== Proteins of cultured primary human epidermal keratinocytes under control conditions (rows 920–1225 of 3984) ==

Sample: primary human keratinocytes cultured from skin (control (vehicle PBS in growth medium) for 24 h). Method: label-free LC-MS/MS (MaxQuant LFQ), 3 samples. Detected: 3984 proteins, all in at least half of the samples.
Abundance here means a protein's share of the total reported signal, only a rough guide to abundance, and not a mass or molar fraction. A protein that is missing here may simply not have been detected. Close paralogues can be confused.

gene	protein	share (%)
BLVRA	Biliverdin reductase A	0.02
HM13	Signal peptide peptidase	0.02
RTKN	Rhotekin	0.02
LONP1	Lon protease homolog, mitochondrial	0.02
GMPS	GMP synthase [glutamine-hydrolyzing]	0.019
PLGRKT	Plasminogen receptor (KT)	0.019
MAOA	Amine oxidase [flavin-containing] A	0.019
MAGOHB	Protein mago nashi homolog 2	0.019
SRP9	Signal recognition particle 9 kDa protein	0.019
DNPH1	5-hydroxymethyl-dUMP N-hydrolase	0.019
DNAJA1	DnaJ homolog subfamily A member 1	0.019
GSTK1	Glutathione S-transferase kappa 1	0.019
TTLL12	Tubulin--tyrosine ligase-like protein 12	0.019
MAT2B	Methionine adenosyltransferase 2 subunit beta	0.019
ACOT13	Acyl-coenzyme A thioesterase 13	0.019
EIF2S1	Eukaryotic translation initiation factor 2 subunit 1	0.019
RPS29	Small ribosomal subunit protein uS14	0.019
GNG5	Guanine nucleotide-binding protein G(I)/G(S)/G(O) subunit gamma-5	0.019
GATC	Glutamyl-tRNA(Gln) amidotransferase subunit C, mitochondrial	0.019
CSNK2A1/CSNK2A3	Casein kinase II subunit alpha	0.019
BASP1	Brain acid soluble protein 1	0.019
CD99	CD99 antigen	0.019
NPM3	Nucleoplasmin-3	0.019
SYNE1	Nesprin-1	0.019
TACSTD2	Tumor-associated calcium signal transducer 2	0.019
PAFAH1B3	Platelet-activating factor acetylhydrolase IB subunit alpha1	0.019
CDH1	Cadherin-1	0.019
EWSR1	RNA-binding protein EWS	0.019
MYH7/MYH6	Myosin-7	0.019
NPEPPS	Puromycin-sensitive aminopeptidase	0.019
AIMP1	Aminoacyl tRNA synthase complex-interacting multifunctional protein 1	0.019
CD151	CD151 antigen	0.019
DHX15	ATP-dependent RNA helicase DHX15	0.019
SFXN1	Sideroflexin-1	0.019
GM2A	Ganglioside GM2 activator	0.019
ENOPH1	Enolase-phosphatase E1	0.019
RAP1GDS1	Rap1 GTPase-GDP dissociation stimulator 1	0.019
RPS24	Small ribosomal subunit protein eS24	0.019
DHRS7	Dehydrogenase/reductase SDR family member 7	0.019
TUBB3	Tubulin beta-3 chain	0.019
PLBD2	Putative phospholipase B-like 2	0.019
HDLBP	Vigilin	0.019
ACTR1B	Beta-centractin	0.019
DDX6	Probable ATP-dependent RNA helicase DDX6	0.019
ERLIN2	Erlin-2	0.019
ALDH7A1	Alpha-aminoadipic semialdehyde dehydrogenase	0.018
UBAP2L	Ubiquitin-associated protein 2-like	0.018
PDAP1	28 kDa heat- and acid-stable phosphoprotein	0.018
SRP14	Signal recognition particle 14 kDa protein	0.018
SDF2L1	Stromal cell-derived factor 2-like protein 1	0.018
LARS1	Leucine--tRNA ligase, cytoplasmic	0.018
RBP1	Retinol-binding protein 1	0.018
MAPK1	Mitogen-activated protein kinase 1	0.018
PFKL	ATP-dependent 6-phosphofructokinase, liver type	0.018
CHCHD3	MICOS complex subunit MIC19	0.018
JPT2	Jupiter microtubule associated homolog 2	0.018
EIF4G2	Eukaryotic translation initiation factor 4 gamma 2	0.018
AP1B1	AP-1 complex subunit beta-1	0.018
ACOT9	Acyl-coenzyme A thioesterase 9, mitochondrial	0.018
LAD1	Ladinin-1	0.018
ATP5ME	ATP synthase F(0) complex subunit e, mitochondrial	0.018
YAP1	Transcriptional coactivator YAP1	0.018
ECH1	Delta(3,5)-Delta(2,4)-dienoyl-CoA isomerase, mitochondrial	0.018
EPHA2	Ephrin type-A receptor 2	0.018
GFPT1	Glutamine--fructose-6-phosphate aminotransferase [isomerizing] 1	0.018
MVD	Diphosphomevalonate decarboxylase	0.018
TNPO1	Transportin-1	0.018
IDH2	Isocitrate dehydrogenase [NADP], mitochondrial	0.018
RAP2B	Ras-related protein Rap-2b	0.018
NUDT21	Cleavage and polyadenylation specificity factor subunit 5	0.018
MEAK7	MTOR-associated protein MEAK7	0.018
ECI1	Enoyl-CoA delta isomerase 1, mitochondrial	0.018
CYFIP1	Cytoplasmic FMR1-interacting protein 1	0.018
NANS	N-acetylneuraminate-9-phosphate synthase	0.018
TOR1AIP1	Torsin-1A-interacting protein 1	0.018
HRAS	GTPase HRas	0.018
NT5DC3	5'-nucleotidase domain-containing protein 3	0.018
VBP1	Prefoldin subunit 3	0.018
LSM8	U6 snRNA-associated Sm-like protein LSm8	0.018
PHPT1	14 kDa phosphohistidine phosphatase	0.018
FADD	FAS-associated death domain protein	0.018
TIMM50	Mitochondrial import inner membrane translocase subunit TIM50	0.018
CALML5	Calmodulin-like protein 5	0.018
FBL	rRNA 2'-O-methyltransferase fibrillarin	0.018
RPL35	Large ribosomal subunit protein uL29	0.018
RPS6KA1	Ribosomal protein S6 kinase alpha-1	0.018
CYP51A1	Lanosterol 14-alpha demethylase	0.018
B4DLN1	cDNA FLJ60124, highly similar to Mitochondrial dicarboxylate carrier	0.018
SRSF7	Serine/arginine-rich splicing factor 7	0.018
RPS13	Small ribosomal subunit protein uS15	0.018
SRSF1	Serine/arginine-rich splicing factor 1	0.018
PTGR1	Prostaglandin reductase 1	0.018
SEC31A	Protein transport protein Sec31A	0.017
USO1	General vesicular transport factor p115	0.017
FKBP2	Peptidyl-prolyl cis-trans isomerase FKBP2	0.017
MGST3	Glutathione S-transferase 3, mitochondrial	0.017
INPP5F	Phosphatidylinositide phosphatase SAC2	0.017
OXSR1	Serine/threonine-protein kinase OSR1	0.017
EIF4A3	Eukaryotic initiation factor 4A-III	0.017
SYAP1	Synapse-associated protein 1	0.017
GLOD4	Glyoxalase domain-containing protein 4	0.017
SDHB	Succinate dehydrogenase [ubiquinone] iron-sulfur subunit, mitochondrial	0.017
SRM	Spermidine synthase	0.017
SF1	Splicing factor 1	0.017
AIMP2	Aminoacyl tRNA synthase complex-interacting multifunctional protein 2	0.017
HNRNPDL	Heterogeneous nuclear ribonucleoprotein D-like	0.017
ATP6V1B2	V-type proton ATPase subunit B, brain isoform	0.017
NUCB2	Nucleobindin-2	0.017
GRHPR	Glyoxylate reductase/hydroxypyruvate reductase	0.017
AP1G1	AP-1 complex subunit gamma-1	0.017
CARHSP1	Calcium-regulated heat-stable protein 1	0.017
AKR1C1	Aldo-keto reductase family 1 member C1	0.017
TIMM9	Mitochondrial import inner membrane translocase subunit Tim9	0.017
EIF4A2	Eukaryotic initiation factor 4A-II	0.017
FDFT1	Squalene synthase	0.017
AK4	Adenylate kinase 4, mitochondrial	0.017
TOMM20	Mitochondrial import receptor subunit TOM20 homolog	0.017
PCK2	Phosphoenolpyruvate carboxykinase [GTP], mitochondrial	0.017
PALLD	Palladin	0.017
PGLS	6-phosphogluconolactonase	0.017
PSMD9	26S proteasome non-ATPase regulatory subunit 9	0.017
SEC14L2	SEC14-like protein 2	0.017
ACTBL2	Beta-actin-like protein 2	0.017
PRNP	Major prion protein	0.017
NUCB1	Nucleobindin-1	0.017
PCYOX1	Prenylcysteine oxidase 1	0.017
GSS	Glutathione synthetase	0.017
COPE	Coatomer subunit epsilon	0.017
DYNLRB1	Dynein light chain roadblock-type 1	0.017
APEH	Acylamino-acid-releasing enzyme	0.017
PFDN6	Prefoldin subunit 6	0.017
SF3A3	Splicing factor 3A subunit 3	0.017
NXN	Nucleoredoxin	0.017
OCIAD1	OCIA domain-containing protein 1	0.017
SNRPF	Small nuclear ribonucleoprotein F	0.017
KTN1	Kinectin	0.017
ARHGEF1	Rho guanine nucleotide exchange factor 1	0.017
ARL6IP5	PRA1 family protein 3	0.017
PPIF	Peptidyl-prolyl cis-trans isomerase F, mitochondrial	0.017
SAE1	SUMO-activating enzyme subunit 1	0.017
UGGT1	UDP-glucose:glycoprotein glucosyltransferase 1	0.017
PGRMC2	Membrane-associated progesterone receptor component 2	0.017
NQO1	NAD(P)H dehydrogenase [quinone] 1	0.016
LUC7L2/FMC1	Putative RNA-binding protein Luc7-like 2	0.016
ACADVL	Very long-chain specific acyl-CoA dehydrogenase, mitochondrial	0.016
UFM1	Ubiquitin-fold modifier 1	0.016
HEXB	Beta-hexosaminidase subunit beta	0.016
NSFL1C	NSFL1 cofactor p47	0.016
RBBP4	Histone-binding protein RBBP4	0.016
SF3A1	Splicing factor 3A subunit 1	0.016
GRN	Progranulin	0.016
SNRNP70	U1 small nuclear ribonucleoprotein 70 kDa	0.016
CUTA	Protein CutA	0.016
CPNE1	Copine-1	0.016
ILF2	Interleukin enhancer-binding factor 2	0.016
CDK1	Cyclin-dependent kinase 1	0.016
DPP3	Dipeptidyl peptidase 3	0.016
CAPZA2	F-actin-capping protein subunit alpha-2	0.016
MATR3	Matrin-3	0.016
H1-5	Histone H1.5	0.016
FOSL1	Fos-related antigen 1	0.016
EIF3J	Eukaryotic translation initiation factor 3 subunit J	0.016
GPX1	Glutathione peroxidase 1	0.016
PPP3CA	Protein phosphatase 3 catalytic subunit alpha	0.016
SCAMP2	Secretory carrier-associated membrane protein 2	0.016
NDUFA4	Cytochrome c oxidase subunit NDUFA4	0.016
PICALM	Phosphatidylinositol-binding clathrin assembly protein	0.016
TRAPPC3	Trafficking protein particle complex subunit 3	0.016
CPSF6	Cleavage and polyadenylation specificity factor subunit 6	0.016
AP3B1	AP-3 complex subunit beta-1	0.016
AP3D1	AP-3 complex subunit delta-1	0.016
NOMO2/NOMO3	BOS complex subunit NOMO2	0.016
DNAJB11	DnaJ homolog subfamily B member 11	0.016
PYCARD	Apoptosis-associated speck-like protein containing a CARD	0.016
PDHB	Pyruvate dehydrogenase E1 component subunit beta, mitochondrial	0.016
UBA2	SUMO-activating enzyme subunit 2	0.016
SNCA	Alpha-synuclein	0.016
STT3B	Dolichyl-diphosphooligosaccharide--protein glycosyltransferase subunit STT3B	0.016
GALNT3	Polypeptide N-acetylgalactosaminyltransferase 3	0.016
TIMM13	Mitochondrial import inner membrane translocase subunit Tim13	0.016
GFUS	GDP-L-fucose synthase	0.016
RPL31	Large ribosomal subunit protein eL31	0.016
ALYREF	THO complex subunit 4	0.016
TSPAN1	Tetraspanin-1	0.016
AP2A2	AP-2 complex subunit alpha-2	0.016
EIF5	Eukaryotic translation initiation factor 5	0.016
MARS1	Methionine--tRNA ligase, cytoplasmic	0.016
DIMT1	Dimethyladenosine transferase	0.016
FARSA	Phenylalanine--tRNA ligase alpha subunit	0.016
QARS1	Glutamine--tRNA ligase	0.016
PITPNA	Phosphatidylinositol transfer protein alpha isoform	0.016
PTPN11	Tyrosine-protein phosphatase non-receptor type 11	0.016
NCLN	BOS complex subunit NCLN	0.016
SNX2	Sorting nexin-2	0.016
ELOVL1	Very long chain fatty acid elongase 1	0.016
PLEK2	Pleckstrin-2	0.016
PHF5A	PHD finger-like domain-containing protein 5A	0.016
TTN	Titin	0.016
CBX3	Chromobox protein homolog 3	0.016
SEC61G	Protein transport protein Sec61 subunit gamma	0.015
PSMD10	26S proteasome non-ATPase regulatory subunit 10	0.015
LIPA	Lysosomal acid lipase/cholesteryl ester hydrolase	0.015
TAX1BP3	Tax1-binding protein 3	0.015
CASP3	Caspase-3	0.015
HEBP2	Heme-binding protein 2	0.015
NAP1L4	Nucleosome assembly protein 1-like 4	0.015
DYNC1I2	Cytoplasmic dynein 1 intermediate chain 2	0.015
NUP93	Nuclear pore complex protein Nup93	0.015
FBXO2	F-box only protein 2	0.015
NDUFS2	NADH dehydrogenase [ubiquinone] iron-sulfur protein 2, mitochondrial	0.015
PGM3	Phosphoacetylglucosamine mutase	0.015
SNX9	Sorting nexin-9	0.015
TXNDC12	Thioredoxin domain-containing protein 12	0.015
MAP2K2	Dual specificity mitogen-activated protein kinase kinase 2	0.015
PPME1	Protein phosphatase methylesterase 1	0.015
AKR7A2	Aflatoxin B1 aldehyde reductase member 2	0.015
ARF6	ADP-ribosylation factor 6	0.015
CRKL	Crk-like protein	0.015
IARS2	Isoleucine--tRNA ligase, mitochondrial	0.015
PDHA1	Pyruvate dehydrogenase E1 component subunit alpha, somatic form, mitochondrial	0.015
DDB1	DNA damage-binding protein 1	0.015
FAM114A1	Protein NOXP20	0.015
SLC25A11	Mitochondrial 2-oxoglutarate/malate carrier protein	0.015
SCRN1	Secernin-1	0.015
PRKAR1A	cAMP-dependent protein kinase type I-alpha regulatory subunit	0.015
SRPRB	Signal recognition particle receptor subunit beta	0.015
KPNA6/KPNA5	Importin subunit alpha-7	0.015
LAP3	Cytosol aminopeptidase	0.015
TMEM123	Porimin	0.015
CDH3	Cadherin-3	0.015
EML2	Echinoderm microtubule-associated protein-like 2	0.015
COG5	Conserved oligomeric Golgi complex subunit 5	0.015
TBCB	Tubulin-folding cofactor B	0.015
COLGALT1	Procollagen galactosyltransferase 1	0.015
DIABLO	Diablo IAP-binding mitochondrial protein	0.015
UQCRB	Cytochrome b-c1 complex subunit 7	0.015
DTD1	D-aminoacyl-tRNA deacylase 1	0.015
NIPSNAP2	Protein NipSnap homolog 2	0.015
CCDC47	PAT complex subunit CCDC47	0.015
PER2/PER3	Period circadian protein homolog 2	0.015
SF3B1	Splicing factor 3B subunit 1	0.015
MT-ATP8	ATP synthase F(0) complex subunit 8	0.015
FKBP9	Peptidyl-prolyl cis-trans isomerase FKBP9	0.015
TRMT112	Multifunctional methyltransferase subunit TRM112-like protein	0.015
NCKAP1	Nck-associated protein 1	0.015
PRMT5	Protein arginine N-methyltransferase 5	0.015
PMPCA	Mitochondrial-processing peptidase subunit alpha	0.015
COPS4	COP9 signalosome complex subunit 4	0.015
SF3B6	Splicing factor 3B subunit 6	0.015
SCO1	Protein SCO1 homolog, mitochondrial	0.015
COPS5	COP9 signalosome complex subunit 5	0.014
EGFR	Epidermal growth factor receptor	0.014
RDX	Radixin	0.014
CNPY2	Protein canopy homolog 2	0.014
MMGT1	ER membrane protein complex subunit 5	0.014
AP2S1	AP-2 complex subunit sigma	0.014
IMPA1	Inositol monophosphatase 1	0.014
HNRNPR	Heterogeneous nuclear ribonucleoprotein R	0.014
RNPEP	Aminopeptidase B	0.014
PFKM	ATP-dependent 6-phosphofructokinase, muscle type	0.014
CTSA	Lysosomal protective protein	0.014
NCEH1	Neutral cholesterol ester hydrolase 1	0.014
UBE2M	NEDD8-conjugating enzyme Ubc12	0.014
DYNLT1	Dynein light chain Tctex-type 1	0.014
CLTA	Clathrin light chain A	0.014
ILF3	Interleukin enhancer-binding factor 3	0.014
PYCR1	Pyrroline-5-carboxylate reductase 1, mitochondrial	0.014
COPS7B	COP9 signalosome complex subunit 7b	0.014
COPS2	COP9 signalosome complex subunit 2	0.014
PPAT	Amidophosphoribosyltransferase	0.014
FUBP3	Far upstream element-binding protein 3	0.014
USP5	Ubiquitin carboxyl-terminal hydrolase 5	0.014
RPL36AL	Ribosomal protein eL42-like	0.014
ANP32E	Acidic leucine-rich nuclear phosphoprotein 32 family member E	0.014
ELAVL1	ELAV-like protein 1	0.014
STX7	Syntaxin-7	0.014
NPLOC4	Nuclear protein localization protein 4 homolog	0.014
TIAL1	Nucleolysin TIAR	0.014
PPP2R2A	Serine/threonine-protein phosphatase 2A 55 kDa regulatory subunit B alpha isoform	0.014
SRP54	Signal recognition particle subunit SRP54	0.014
CSNK1A1/CSNK1A1L	Casein kinase I isoform alpha	0.014
CD47	Leukocyte surface antigen CD47	0.014
EIF2S2	Eukaryotic translation initiation factor 2 subunit 2	0.014
RRAS2	Ras-related protein R-Ras2	0.014
LYPLA2	Acyl-protein thioesterase 2	0.014
PFDN1	Prefoldin subunit 1	0.014
CNBP	CCHC-type zinc finger nucleic acid binding protein	0.014
IMUP	Immortalization up-regulated protein	0.014
CHCHD2/CHCHD2P9	Coiled-coil-helix-coiled-coil-helix domain-containing protein 2	0.014
MYLK	Myosin light chain kinase, smooth muscle	0.014
ERH	Enhancer of rudimentary homolog	0.014
TXNL1	Thioredoxin-like protein 1	0.014
FAU	Ubiquitin-like FUBI-ribosomal protein eS30 fusion protein	0.014
P4HA2	Prolyl 4-hydroxylase subunit alpha-2	0.014
SPTAN1	Spectrin alpha chain, non-erythrocytic 1	0.014
SCARB2	Lysosome membrane protein 2	0.014
NT5E	5'-nucleotidase	0.014
MTX2	Metaxin-2	0.014
NDUFA10	NADH dehydrogenase [ubiquinone] 1 alpha subcomplex subunit 10, mitochondrial	0.014
SUCLA2	Succinate--CoA ligase [ADP-forming] subunit beta, mitochondrial	0.014
RHEB	GTP-binding protein Rheb	0.014
ATP6V0C	V-type proton ATPase 16 kDa proteolipid subunit c	0.013
TOMM70	Mitochondrial import receptor subunit TOM70	0.013
XPOT	Exportin-T	0.013
LSM4	U6 snRNA-associated Sm-like protein LSm4	0.013
NDUFA8	NADH dehydrogenase [ubiquinone] 1 alpha subcomplex subunit 8	0.013